# profilin-2 isoform X1 (XP_005654087.1), Sus scrofa

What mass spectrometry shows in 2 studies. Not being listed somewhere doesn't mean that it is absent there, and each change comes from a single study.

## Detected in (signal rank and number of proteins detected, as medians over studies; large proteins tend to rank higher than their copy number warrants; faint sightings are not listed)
skeletal muscle (upper arm) — rank 960 of 1600 (1 study)
heart — rank 1000 of 1700 (1 study)
skeletal muscle (thigh) — rank 1200 of 1700 (1 study)